Proteins in extracellular matrix preparations from mouse dorsolateral prostate lobes (1 to 237 of 1187)

Extracellular matrix was prepared from the dorsolateral prostate lobes of wild-type mice and of TRAMP mice, which develop prostate tumours because an SV40 T antigen transgene is switched on in prostate epithelium. Matrix proteins were digested and measured by label-free mass spectrometry. This page pools both genotypes to show what the matrix preparations contain overall.

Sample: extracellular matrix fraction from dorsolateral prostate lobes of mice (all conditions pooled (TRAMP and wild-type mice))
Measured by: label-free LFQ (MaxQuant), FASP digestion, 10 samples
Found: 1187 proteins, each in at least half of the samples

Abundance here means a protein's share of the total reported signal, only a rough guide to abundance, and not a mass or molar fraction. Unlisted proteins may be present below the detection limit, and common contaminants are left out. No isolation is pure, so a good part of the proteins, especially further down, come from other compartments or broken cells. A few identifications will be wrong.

1. Des [P31001]: 7.6%, known location: cytoplasm and myofibril
2. Acta2 [P62737]: 4.7%, known location: cytoplasm and cytoskeleton
3. Krt8 [P11679]: 4.7%, known location: cytoplasm and nucleus
4. Vim [P20152]: 4.5%, known location: cytoplasm and cytoskeleton
5. Krt19 [P19001]: 3.4%
6. Col6a3 [E9PWQ3]: 3.1%
7. H2bu2/H2bc26 [Q9D2U9]: 2.6%, known location: nucleus and chromosome
8. Aoc1l3 [Q6WIZ7]: 2.4%
9. Krt18 [P05784]: 2.4%, known location: nucleus and cytoplasm
10. Flna [Q8BTM8]: 2.3%, known location: cytoplasm and cell cortex
11. Myh9 [Q8VDD5]: 1.8%, known location: cytoplasm and cytoskeleton
12. Fcgbpl1 [E9PVG8]: 1.8%
13. Myl6 [Q60605]: 1.7%
14. Lmna [P48678]: 1.7%, known location: nucleus and nucleoplasm
15. Col6a1 [Q04857]: 1.3%, known location: secreted and extracellular space
16. Hspa5 [P20029]: 1.3%, known location: endoplasmic reticulum and melanosome
17. Ceacam10 [Q61400]: 1.2%, known location: secreted and extracellular space
18. Col1a2 [Q01149]: 1.1%, known location: secreted and extracellular space
19. H2ax [P27661]: 1%, known location: nucleus and chromosome
20. Synm [Q70IV5]: 1%, known location: cytoplasm and cytoskeleton
21. Fbn1 [Q61554]: 0.83%, known location: secreted and extracellular space
22. zgc:171759 [A7MBY4]: 0.79%
23. Col6a2 [Q02788]: 0.74%, known location: secreted and extracellular space
24. Ahnak [E9Q616]: 0.71%
25. Nucb2 [P81117]: 0.67%, known location: cytoplasm and perikaryon
26. Hspg2 [Q05793]: 0.63%, known location: secreted and extracellular space
27. Clu [Q06890]: 0.62%, known location: secreted and nucleus
28. Actb [E9Q5F4]: 0.61%
29. Tpm4 [Q6IRU2]: 0.61%, known location: cytoplasm and cytoskeleton
30. Myh10 [Q61879]: 0.59%, known location: cell projection and lamellipodium
31. Rps27a [P62983]: 0.58%, known location: cytoplasm and nucleus
32. Ckap4 [Q8BMK4]: 0.57%, known location: endoplasmic reticulum and cell membrane
33. Prph [P15331]: 0.51%, known location: cytoplasm and cytoskeleton
34. Smtn [Q921U8]: 0.5%, known location: cytoplasm and cytoskeleton
35. Plec [Q9QXS1]: 0.49%, known location: cytoplasm and cytoskeleton
36. Col1a1 [P11087]: 0.46%, known location: secreted and extracellular space
37. Dcn [P28654]: 0.46%, known location: secreted and extracellular space
38. Myl9 [Q9CQ19]: 0.45%, known location: cytoplasm and cytoskeleton
39. B2m [P01887]: 0.42%, known location: secreted
40. Krt7 [Q9DCV7]: 0.41%
41. Nid1 [P10493]: 0.41%, known location: secreted and extracellular space
42. Cavin1 [O54724]: 0.4%, known location: membrane and caveola
43. Sptbn1 [Q62261]: 0.38%, known location: cytoplasm and cytoskeleton
44. Postn [Q62009]: 0.37%, known location: Golgi and secreted
45. Myh14 [Q6URW6]: 0.36%
46. Col6a5 [A6H584]: 0.33%, known location: secreted and extracellular space
47. Nefm [P08553]: 0.33%, known location: cytoplasm and cytoskeleton
48. Lamc1 [P02468]: 0.33%, known location: secreted and extracellular space
49. Hspa8 [P63017]: 0.32%, known location: cytoplasm and melanosome
50. H4c1 [P62806]: 0.31%, known location: nucleus and chromosome
51. Chchd3 [Q9CRB9]: 0.3%, known location: mitochondrion and cytoplasm
52. Actn1 [A1BN54]: 0.29%
53. Svs3b [Q8BZH8]: 0.29%
54. Tgm2 [P21981]: 0.29%, known location: cytoplasm and cytosol
55. Actg1 [Q9QZ83]: 0.28%
56. Lamb2 [Q61292]: 0.27%, known location: secreted and extracellular space
57. Sva [Q64367]: 0.27%
58. Mylk [Q6PDN3]: 0.27%, known location: cytoplasm and cell projection
59. Fn1 [Q3UGY5]: 0.26%
60. Dpt [Q9QZZ6]: 0.26%, known location: secreted and extracellular space
61. Nid2 [O88322]: 0.25%, known location: secreted and extracellular space
62. Lmnb1 [P14733]: 0.25%, known location: nucleus
63. Cav1 [P49817]: 0.24%, known location: Golgi and cell membrane
64. Rcn1 [Q05186]: 0.24%, known location: endoplasmic reticulum
65. Rrbp1 [Q99PL5]: 0.21%, known location: endoplasmic reticulum
66. Tmod3 [Q9JHJ0]: 0.21%, known location: cytoplasm and cytoskeleton
67. Cnn1 [Q08091]: 0.2%
68. Lmnb2 [P21619]: 0.2%, known location: nucleus
69. Immt [Q8CAQ8]: 0.2%, known location: mitochondrion
70. Flnc [Q8VHX6]: 0.19%, known location: cytoplasm and membrane
71. Nefl [P08551]: 0.18%, known location: cell projection and axon
72. Tpr [F6ZDS4]: 0.18%, known location: nucleus and nuclear pore complex
73. Npm1 [Q61937]: 0.18%, known location: nucleus and nucleolus
74. Synpo2 [E9Q1U2]: 0.17%
75. Banf1 [O54962]: 0.17%, known location: nucleus and chromosome
76. Bgn [P28653]: 0.17%, known location: secreted and extracellular space
77. Tln1 [P26039]: 0.15%, known location: cell projection and ruffle membrane
78. Clta [B1AWE0]: 0.15%
79. Lum [P51885]: 0.14%, known location: secreted and extracellular space
80. Hspb1 [P14602]: 0.13%, known location: cytoplasm and nucleus
81. Phb1 [P67778]: 0.12%, known location: mitochondrion and nucleus
82. Aspn [Q99MQ4]: 0.12%, known location: secreted and extracellular space
83. Vcl [Q64727]: 0.12%, known location: cell membrane and cell junction
84. Chmp4b [Q9D8B3]: 0.12%, known location: cytoplasm and cytosol
85. Gsn [P13020]: 0.12%, known location: cytoplasm and cytoskeleton
86. Tgm4 [Q8BZH1]: 0.12%, known location: secreted
87. Smarcc2 [Q6PDG5]: 0.12%, known location: nucleus
88. Nucb1 [Q02819]: 0.12%, known location: Golgi and cytoplasm
89. Ndufb10 [Q9DCS9]: 0.11%, known location: mitochondrion
90. Rcn2 [Q8BP92]: 0.11%, known location: endoplasmic reticulum
91. Rpl6 [P47911]: 0.11%, known location: cytoplasm and cytosol
92. Hnrnpm [Q9D0E1]: 0.11%, known location: nucleus
93. Bcap31 [Q61335]: 0.11%, known location: endoplasmic reticulum
94. Prdx1 [P35700]: 0.11%, known location: cytoplasm
95. Col15a1 [O35206]: 0.11%, known location: secreted and extracellular space
96. H2az2/H2az1 [Q3THW5]: 0.11%, known location: nucleus and chromosome
97. Tinagl1 [Q99JR5]: 0.1%, known location: secreted
98. Myl1 [P05977]: 0.1%
99. Clint1 [Q99KN9]: 0.1%, known location: cytoplasm and perinuclear region
100. Tubb4b [P68372]: 0.1%, known location: cytoplasm and cytoskeleton
101. Ncl [P09405]: 0.1%, known location: nucleus and nucleolus
102. RTRAF [Q9CQE8]: 0.099%, known location: nucleus and cytoplasm
103. Plin4 [O88492]: 0.099%, known location: cell membrane and cytoplasm
104. Nt5e [Q61503]: 0.097%, known location: cell membrane
105. Sorbs2 [Q3UTJ2]: 0.093%, known location: cytoplasm and perinuclear region
106. Calu [O35887]: 0.093%, known location: endoplasmic reticulum and Golgi
107. Mvp [Q9EQK5]: 0.092%, known location: cytoplasm and nucleus
108. Col5a2 [Q3U962]: 0.091%, known location: secreted and extracellular space
109. Tns1 [E9Q0S6]: 0.087%, known location: cell surface and cell junction
110. Col5a1 [O88207]: 0.084%, known location: secreted and extracellular space
111. Lama5 [Q61001]: 0.079%, known location: secreted and extracellular space
112. Rpn1 [Q91YQ5]: 0.078%, known location: endoplasmic reticulum
113. Glg1 [Q61543]: 0.076%, known location: cell membrane and Golgi
114. Sdf4 [Q61112]: 0.076%, known location: Golgi
115. Actn4 [P57780]: 0.074%, known location: nucleus and cytoplasm
116. Rps18 [P62270]: 0.074%, known location: cytoplasm
117. Tmed9 [Q99KF1]: 0.073%, known location: endoplasmic reticulum and Golgi
118. Itgb1 [P09055]: 0.071%, known location: cell membrane and cell projection
119. Mme [Q61391]: 0.071%, known location: cell membrane
120. Hnrnpa3 [Q8BG05]: 0.07%, known location: nucleus
121. Rpl32/Rpl32-ps [P62911]: 0.069%, known location: cytoplasm
122. Prelp [Q9JK53]: 0.069%, known location: secreted and extracellular space
123. Atp5f1a [Q03265]: 0.068%, known location: mitochondrion and cell membrane
124. Chchd6 [Q91VN4]: 0.067%, known location: mitochondrion
125. Stoml2 [Q99JB2]: 0.067%, known location: cell membrane and mitochondrion
126. Col6a6 [Q8C6K9]: 0.066%, known location: secreted and extracellular space
127. Prdx6 [O08709]: 0.065%, known location: cytoplasm and lysosome
128. Cyb5b [Q9CQX2]: 0.064%, known location: mitochondrion
129. Bag2 [Q91YN9]: 0.063%
130. Chmp1a [Q921W0]: 0.063%, known location: cytoplasm and endosome membrane
131. Flot2 [Q60634]: 0.062%, known location: cell membrane and membrane
132. Alb [P07724]: 0.062%, known location: secreted
133. Golgb1 [E9PVZ8]: 0.061%
134. Thy1 [P01831]: 0.06%, known location: cell membrane
135. Hspa1a/Hspa1b [Q61696]: 0.06%, known location: cytoplasm and nucleus
136. Flnb [Q80X90]: 0.059%, known location: cytoplasm and cell cortex
137. Pate9 [Q3UW02]: 0.059%
138. Lama2 [Q60675]: 0.057%, known location: secreted and extracellular space
139. gag [G4V4Z2]: 0.056%
140. Hnrnpc [Q9Z204]: 0.056%, known location: nucleus
141. Cavin2 [Q63918]: 0.055%, known location: cytoplasm and cytosol
142. Lama4 [P97927]: 0.054%, known location: secreted and extracellular space
143. Lgals3bp [Q07797]: 0.053%, known location: secreted and extracellular space
144. Tgfbi [P82198]: 0.053%, known location: secreted and extracellular space
145. Vcp [Q01853]: 0.053%, known location: cytoplasm and cytosol
146. Tuba4a [P68368]: 0.052%, known location: cytoplasm and cytoskeleton
147. Lima1 [Q9ERG0]: 0.052%, known location: cytoplasm and cell junction
148. Csrp1 [P97315]: 0.051%, known location: nucleus
149. Ndufs8 [Q8K3J1]: 0.051%, known location: mitochondrion
150. Dpep1 [P31428]: 0.051%, known location: apical cell membrane and cell projection
151. Rpl13 [P47963]: 0.051%, known location: cytoplasm
152. Tnxb [O35452]: 0.051%
153. Psap [Q3UAS4]: 0.05%
154. Dlst [Q9D2G2]: 0.05%, known location: mitochondrion and nucleus
155. Cpa3 [P15089]: 0.049%, known location: cytoplasmic vesicle and secretory vesicle
156. Tmpo [Q61029]: 0.048%, known location: nucleus and chromosome
157. Chp1 [P61022]: 0.048%, known location: nucleus and cytoplasm
158. Myh4 [Q5SX39]: 0.048%, detected in 9 of 10, known location: cytoplasm and myofibril
159. Col12a1 [Q60847]: 0.048%, known location: secreted and extracellular space
160. Cgn [E9QMC1]: 0.048%
161. Hnrnpa2b1 [O88569]: 0.048%, known location: nucleus and nucleoplasm
162. RPS15 [P62846]: 0.047%, known location: cytoplasm
163. Srsf1 [Q6PDM2]: 0.047%, known location: cytoplasm and nucleus
164. Dstn [Q9R0P5]: 0.047%
165. Alpl [P09242]: 0.045%, known location: cell membrane and extracellular vesicle membrane
166. Tmed4 [Q8R1V4]: 0.045%, known location: endoplasmic reticulum
167. Thrap3 [Q569Z6]: 0.045%, known location: nucleus and nucleoplasm
168. Anpep [P97449]: 0.044%, known location: cell membrane
169. Bclaf1 [Q8K019]: 0.043%, known location: cytoplasm and nucleus
170. Serpine2 [Q07235]: 0.043%, known location: secreted and extracellular space
171. Ppp1r12a [Q9DBR7]: 0.042%, known location: cytoplasm and cytoskeleton
172. Kif3b [Q61771]: 0.042%, known location: cytoplasm and cytoskeleton
173. Lamb1 [P02469]: 0.042%, known location: secreted and extracellular space
174. Hsp90ab1 [P11499]: 0.041%, known location: cytoplasm and melanosome
175. Erh [P84089]: 0.041%, known location: nucleus
176. Smarce1 [O54941]: 0.041%, known location: nucleus
177. ACTA1 [P68135]: 0.04%, known location: cytoplasm and cytoskeleton
178. Cavin3 [Q91VJ2]: 0.04%, known location: cytoplasm and cytosol
179. Mia3 [Q8BI84]: 0.039%, known location: endoplasmic reticulum
180. Mpz [P27573]: 0.039%, detected in 9 of 10, known location: cell membrane
181. Psmc3 [O88685]: 0.039%, known location: cytoplasm and nucleus
182. Agrn [A2ASQ1]: 0.039%, known location: synapse and cell membrane
183. Flot1 [O08917]: 0.038%, known location: cell membrane and endosome
184. Eef1a1 [P62630]: 0.038%, known location: cytoplasm and nucleus
185. Pate4 [Q09098]: 0.037%, known location: secreted
186. Kank2 [Q8BX02]: 0.037%, known location: cytoplasm and mitochondrion
187. Ndufv2 [Q9D6J6]: 0.037%, known location: mitochondrion
188. Fga [E9PV24]: 0.037%, known location: secreted
189. Ctnna1 [P26231]: 0.037%, known location: cytoplasm and cytoskeleton
190. Map1b [P14873]: 0.037%, known location: cytoplasm and cytoskeleton
191. Numa1 [E9Q7G0]: 0.037%, known location: nucleus and nucleoplasm
192. Rpl3 [P27659]: 0.036%, known location: nucleus and nucleolus
193. Akr1b1 [P45376]: 0.036%, known location: cytoplasm
194. Fgg [Q8VCM7]: 0.036%, known location: secreted
195. Sf3b2 [Q3UJB0]: 0.035%, known location: nucleus
196. Rtcb [Q99LF4]: 0.035%, known location: nucleus and cytoplasm
197. Col4a2 [P08122]: 0.035%, known location: secreted and extracellular space
198. Cltb [Q6IRU5]: 0.035%, known location: cytoplasmic vesicle membrane and membrane
199. Ndufs6 [P52503]: 0.035%, known location: mitochondrion
200. Fgb [Q8K0E8]: 0.034%, known location: secreted
201. Pnn [O35691]: 0.033%, known location: nucleus and cell junction
202. Rps23 [P62267]: 0.033%, known location: cytoplasm and cytosol
203. Cma1 [P21844]: 0.033%, known location: secreted and cytoplasmic granule
204. Mfap5 [Q9QZJ6]: 0.033%, known location: secreted and extracellular space
205. Rps6 [P62754]: 0.032%, known location: cytoplasm and nucleus
206. Eif3a [P23116]: 0.032%, known location: cytoplasm and cytoskeleton
207. Sbspon [Q3UPR9]: 0.032%, known location: secreted and extracellular space
208. Tubb5 [P99024]: 0.032%, known location: cytoplasm and cytoskeleton
209. Rpl24 [Q8BP67]: 0.032%, known location: cytoplasm
210. Mia2 [Q91ZV0]: 0.032%, known location: endoplasmic reticulum
211. Dsp [E9Q557]: 0.032%, known location: cell junction and desmosome
212. Cox5b [P19536]: 0.032%, known location: mitochondrion
213. Pbsn [O08976]: 0.031%, detected in 9 of 10, known location: secreted
214. Bag3 [Q9JLV1]: 0.031%, known location: nucleus and cytoplasm
215. Ndufa8 [Q9DCJ5]: 0.031%, known location: mitochondrion
216. Cacna2d1 [O08532]: 0.031%, known location: membrane and cell membrane
217. Myo1c [Q9WTI7]: 0.031%, known location: cytoplasm and nucleus
218. Hsp90b1 [P08113]: 0.031%, known location: endoplasmic reticulum and sarcoplasmic reticulum lumen
219. Hspb8 [Q9JK92]: 0.03%, known location: cytoplasm and nucleus
220. Vapa [Q9WV55]: 0.03%, known location: endoplasmic reticulum and cell membrane
221. Ndufab1 [Q9CR21]: 0.03%, known location: mitochondrion
222. Vwa1 [Q8R2Z5]: 0.03%, known location: secreted and extracellular space
223. Cttn [Q60598]: 0.03%, known location: cytoplasm and cytoskeleton
224. P4hb [P09103]: 0.029%, known location: endoplasmic reticulum and melanosome
225. Rpl4 [Q9D8E6]: 0.029%, known location: cytoplasm
226. Vdac1 [Q60932]: 0.029%, known location: mitochondrion and cell membrane
227. Psmc4 [Q63570]: 0.029%, known location: cytoplasm and nucleus
228. Dync1h1 [Q9JHU4]: 0.029%, known location: cytoplasm and cytoskeleton
229. Rpl27 [P61358]: 0.028%, known location: cytoplasm and cytosol
230. Slmap [Q3URD3]: 0.028%, known location: cell membrane and sarcolemma
231. Dnaja2 [Q9QYJ0]: 0.028%, known location: membrane
232. Hnrnpk [P61979]: 0.027%, known location: cytoplasm and nucleus
233. Smc3 [Q9CW03]: 0.027%, known location: nucleus and chromosome
234. Rps17 [P63276]: 0.027%, known location: cytoplasm and nucleus
235. Map4 [P27546]: 0.027%, known location: cytoplasm and cytoskeleton
236. Tagln [P37804]: 0.027%, known location: cytoplasm
237. Dlat [Q8BMF4]: 0.026%, known location: mitochondrion

Alongside matrix components such as collagen VI, collagen I, fibrillin-1, perlecan, nidogen-1, decorin and periostin, the preparations keep much cellular material. This includes smooth muscle proteins (desmin, smooth muscle actin, smoothelin), epithelial keratins 8, 18 and 19, and histones. Desmin, smooth muscle actin and keratin 8 all rank above the most abundant matrix protein, collagen VI. The fraction is therefore an enriched but far from pure matrix. Values are each protein's share of the summed signal in the sample, not absolute amounts.